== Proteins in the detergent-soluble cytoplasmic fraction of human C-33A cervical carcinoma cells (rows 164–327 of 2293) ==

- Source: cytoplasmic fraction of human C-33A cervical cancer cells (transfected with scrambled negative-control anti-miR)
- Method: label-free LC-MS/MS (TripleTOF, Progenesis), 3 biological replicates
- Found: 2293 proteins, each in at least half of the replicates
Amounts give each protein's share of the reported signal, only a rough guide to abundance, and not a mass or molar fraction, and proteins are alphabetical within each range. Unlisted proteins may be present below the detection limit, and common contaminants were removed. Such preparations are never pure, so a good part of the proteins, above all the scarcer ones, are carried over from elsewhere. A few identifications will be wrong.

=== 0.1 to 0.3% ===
DNA damage-binding protein 1 (DDB1/NCS1); Eukaryotic translation initiation factor 2 subunit 3 (EIF2S3); Eukaryotic initiation factor 4A-I (EIF4A1); Peptidyl-prolyl cis-trans isomerase FKBP4 (FKBP4); Ras GTPase-activating protein-binding protein 1 (G3BP1); Stalled ribosome sensor GCN1 (GCN1); Hepatoma-derived growth factor-related protein 2 (HDGFL2); High mobility group protein B1 (HMGB1); Heterogeneous nuclear ribonucleoprotein K (HNRNPK); Importin subunit alpha-1 (KPNA2); Myosin-9 (MYH9); Nucleoside diphosphate kinase (NME1-NME2); Puromycin-sensitive aminopeptidase (NPEPPS); Poly [ADP-ribose] polymerase 1 (PARP1); Thioredoxin-dependent peroxide reductase, mitochondrial (PRDX3); Phosphoserine aminotransferase (PSAT1); Prostaglandin E synthase 3 (PTGES3).
GTP-binding nuclear protein Ran (RAN); Large ribosomal subunit protein uL13 (RPL13A); Large ribosomal subunit protein eL15 (RPL15); Large ribosomal subunit protein eL20 (RPL18A); Large ribosomal subunit protein eL27 (RPL27); Large ribosomal subunit protein eL6 (RPL6); Small ribosomal subunit protein eS10 (RPS10/RPS10P5); Small ribosomal subunit protein eS12 (RPS12); Small ribosomal subunit protein eS7 (RPS7); RuvB-like 1 (RUVBL1); RuvB-like 2 (RUVBL2); U5 small nuclear ribonucleoprotein 200 kDa helicase (SNRNP200); Spectrin beta chain, non-erythrocytic 1 (SPTBN1); Lupus La protein (SSB); Ubiquitin carboxyl-terminal hydrolase 48 (USP48/HEATR5B); Vinculin (VCL); Non-selective voltage-gated ion channel VDAC2 (VDAC2).

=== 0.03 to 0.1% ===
ATP-binding cassette sub-family E member 1 (ABCE1); Acetyl-CoA carboxylase 1 (ACACA); Acetyl-CoA acetyltransferase, mitochondrial (ACAT1); Aconitate hydratase, mitochondrial (ACO2); Alpha-actinin-1 (ACTN1); Alpha-actinin-4 (ACTN4); Actin-related protein 3 (ACTR3); Alcohol dehydrogenase class-3 (ADH5); Activator of 90 kDa heat shock protein ATPase homolog 1 (AHSA1); Apoptosis-inducing factor 1, mitochondrial (AIFM1); Adenylate kinase 2, mitochondrial (AK2); Aldo-keto reductase family 1 member B1 (AKR1B1); Delta-1-pyrroline-5-carboxylate synthase (ALDH18A1); Acidic leucine-rich nuclear phosphoprotein 32 family member B (ANP32B); Annexin A1 (ANXA1); Annexin A5 (ANXA5); Annexin A6 (ANXA6); DNA repair nuclease/redox regulator APEX1 (APEX1); Rho GDP-dissociation inhibitor 1 (ARHGDIA); Creatine kinase B-type (CKB); Chloride intracellular channel protein 1 (CLIC1); Cytosolic non-specific dipeptidase (CNDP2).
Coatomer subunit alpha (COPA); Coatomer subunit beta' (COPB2); Copine-3 (CPNE3); Aspartate--tRNA ligase, cytoplasmic (DARS1); Spliceosome RNA helicase DDX39B (DDX39B); ATP-dependent RNA helicase DDX3X (DDX3X); Enoyl-CoA hydratase, mitochondrial (ECHS1); Eukaryotic translation initiation factor 2 subunit 1 (EIF2S1); Eukaryotic translation initiation factor 3 subunit B (EIF3B); Eukaryotic translation initiation factor 3 subunit C-like protein (EIF3CL/EIF3C); Eukaryotic translation initiation factor 3 subunit D (EIF3D); Eukaryotic translation initiation factor 3 subunit E (EIF3E); Eukaryotic translation initiation factor 3 subunit I (EIF3I); Eukaryotic translation initiation factor 3 subunit L (EIF3L); Eukaryotic translation initiation factor 4 gamma 1 (EIF4G1); Ezrin (EZR/CROCC); Fatty acid-binding protein 5 (FABP5); Filamin-B (FLNB); Glucose-6-phosphate 1-dehydrogenase (G6PD); Glycine--tRNA ligase (GARS1); Glyoxalase domain-containing protein 4 (GLOD4); Histone H4 (H4C1).
Adenosine 5'-monophosphoramidase HINT1 (HINT1); Heterogeneous nuclear ribonucleoprotein D0 (HNRNPD); Heterogeneous nuclear ribonucleoprotein F (HNRNPF); Heterogeneous nuclear ribonucleoprotein M (HNRNPM); Peroxisomal multifunctional enzyme type 2 (HSD17B4); 10 kDa heat shock protein, mitochondrial (HSPE1); Interleukin enhancer-binding factor 3 (ILF3/STRBP/ZFR2); Importin-5 (IPO5/ETFBKMT); Lysine--tRNA ligase (KARS1); Far upstream element-binding protein 2 (KHSRP); Leucine--tRNA ligase, cytoplasmic (LARS1); Leucine-rich repeat-containing protein 59 (LRRC59); Methionine--tRNA ligase, cytoplasmic (MARS1); S-adenosylmethionine synthase isoform type-2 (MAT2A); DNA replication licensing factor MCM2 (MCM2); DNA replication licensing factor MCM3 (MCM3); DNA replication licensing factor MCM5 (MCM5); DNA replication licensing factor MCM7 (MCM7); Nascent polypeptide-associated complex subunit alpha, muscle-specific form (NACA); Nuclear autoantigenic sperm protein (NASP); Protein NipSnap homolog 1 (NIPSNAP1); Nuclear migration protein nudC (NUDC).
Nuclear mitotic apparatus protein 1 (NUMA1); Ornithine aminotransferase, mitochondrial (OAT); Obg-like ATPase 1 (OLA1); Ubiquitin thioesterase OTUB1 (OTUB1); Glucosidase 2 subunit beta (PRKCSH); Proteasome subunit alpha type-1 (PSMA1); Proteasome subunit alpha type-2 (PSMA2); Proteasome subunit alpha type-4 (PSMA4); Proteasome subunit alpha type-6 (PSMA6); Proteasome subunit beta type-1 (PSMB1); 26S proteasome regulatory subunit 7 (PSMC2); 26S proteasome regulatory subunit 6A (PSMC3); 26S proteasome regulatory subunit 6B (PSMC4); 26S proteasome regulatory subunit 8 (PSMC5); 26S proteasome non-ATPase regulatory subunit 1 (PSMD1); 26S proteasome non-ATPase regulatory subunit 11 (PSMD11); 26S proteasome non-ATPase regulatory subunit 12 (PSMD12/STXBP3/NBEAL1); 26S proteasome non-ATPase regulatory subunit 13 (PSMD13); 26S proteasome non-ATPase regulatory subunit 3 (PSMD3); Ran-specific GTPase-activating protein (RANBP1); Arginine--tRNA ligase, cytoplasmic (RARS1); Histone-binding protein RBBP4 (RBBP4).
Histone-binding protein RBBP7 (RBBP7); Ribonuclease inhibitor (RNH1); Large ribosomal subunit protein uL16 (RPL10); Large ribosomal subunit protein uL5 (RPL11); Large ribosomal subunit protein eL14 (RPL14); Large ribosomal subunit protein uL22 (RPL17); Large ribosomal subunit protein eL21 (RPL21); Large ribosomal subunit protein uL14 (RPL23); Large ribosomal subunit protein uL23 (RPL23A); Large ribosomal subunit protein uL24 (RPL26/RPL26L1); Large ribosomal subunit protein uL15 (RPL27A); Large ribosomal subunit protein eL30 (RPL30); Large ribosomal subunit protein uL2 (RPL8); Dolichyl-diphosphooligosaccharide--protein glycosyltransferase subunit 1 (RPN1); Small ribosomal subunit protein uS11 (RPS14); Small ribosomal subunit protein uS19 (RPS15); Small ribosomal subunit protein eS17 (RPS17); Small ribosomal subunit protein uS10 (RPS20); Small ribosomal subunit protein eS24 (RPS24); Small ribosomal subunit protein eS6 (RPS6); Ribonucleoside-diphosphate reductase large subunit (RRM1); RNA-splicing ligase RtcB homolog (RTCB).
Serine--tRNA ligase, cytoplasmic (SARS1); Protein SET (SET); Splicing factor 3B subunit 1 (SF3B1); Splicing factor, proline- and glutamine-rich (SFPQ); Solute carrier family 25 member 3 (SLC25A3); Superoxide dismutase [Cu-Zn] (SOD1); Serine/arginine-rich splicing factor 1 (SRSF1); FACT complex subunit SSRP1 (SSRP1); Hsc70-interacting protein (ST13); Stathmin (STMN1/STMN2); Serine-threonine kinase receptor-associated protein (STRAP); FACT complex subunit SPT16 (SUPT16H); Transaldolase (TALDO1); Threonine--tRNA ligase 1, cytoplasmic (TARS1); Tubulin beta-3 chain (TUBB3); Thioredoxin (TXN); Thioredoxin domain-containing protein 5 (TXNDC5); Ubiquitin carboxyl-terminal hydrolase 7 (USP7); 14-3-3 protein theta (YWHAQ); Zinc finger CCCH-type antiviral protein 1-like (ZC3HAV1L).